Malate dehydrogenase (CELE_VF13D12L.3) in Caenorhabditis elegans [G5EDW8]

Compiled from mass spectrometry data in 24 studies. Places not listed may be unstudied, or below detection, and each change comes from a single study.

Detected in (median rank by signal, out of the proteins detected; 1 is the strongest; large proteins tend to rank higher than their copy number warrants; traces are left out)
* whole organism [no. 650 of 4100 (6 studies, 310 to 970)]
* whole body [no. 630 of 3300 (6 studies, 320 to 1100)]
* dauer larva [no. 710 of 3100 (1 study)]
* whole animal [no. 880 of 4700 (4 studies, 420 to 900)]
* young adult [no. 1000 of 5200 (2 studies, 690 to 1400)]
* whole worm [no. 610 of 1400 (1 study)]
* gonad [no. 820 of 2500 (1 study)]
* larva [no. 1300 of 3300 (1 study)]
* intestine [no. 1000 of 2100 (1 study)]
* adult worm [no. 1100 of 2100 (1 study)]

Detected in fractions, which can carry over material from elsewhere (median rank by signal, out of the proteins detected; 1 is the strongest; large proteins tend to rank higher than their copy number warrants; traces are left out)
* whole-animal lysate, soluble fraction [no. 500 of 4000 (1 study)]
* whole-animal lysate, insoluble fraction [no. 450 of 2700 (1 study)]
* whole animal, insoluble fraction [no. 720 of 3900 (1 study)]

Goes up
* adult day 5 vs adult day 1 [single whole adult Caenorhabditis elegans worms]: 2.2× (n=11)
* added Sip1 vs no added chaperone [insoluble fraction of lysate from non-synchronized hsp-17 deletion Caenorhabditis elegans heated at 37 °C]: 1.6× (n=4)
* daf-2(e1370) vs wild type, both at day 15 of adulthood [whole adult C. elegans worms]: 1.8× (n=4)
* cisplatin (300 ug/ml, 6 h) vs untreated [1-day-old adult Caenorhabditis elegans wild-type worms]: 1.3× (n=4)

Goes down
* adult day 10 vs adult day 5 [single whole adult Caenorhabditis elegans worms]: 2.9× (n=10)
* L3 larvae (exiting dauer) vs dauer larvae [whole daf-2(e1370) mutant Caenorhabditis elegans larvae]: 3.6× (n=3)
* day 6 vs day 0, wild type [insoluble protein aggregates from Caenorhabditis elegans]: 3.1× (n=3)
* day 15 vs day 1 of adulthood, wild type [whole adult C. elegans worms]: 1.8× (n=4)
* Pseudomonas aeruginosa PA14 infection vs E. coli OP50 in npr-8 mutant worms [whole adult Caenorhabditis elegans npr-8 mutant worms]: 2× (n=5)
* 200 µg/mL silica nanoparticles vs water mock control [whole 4-day-old adult Caenorhabditis elegans EG1285 unc-47p::GFP GABAergic reporter worms]: 3.1× (n=6)
* metformin (100 mM) vs untreated, in wild-type worms [whole wild-type Caenorhabditis elegans worms grown on E. coli]: 1.7× (n=3)

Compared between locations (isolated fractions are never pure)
* gonad vs intestine, tissue pooled from five worms [Caenorhabditis elegans]: 1.7× lower (n=4)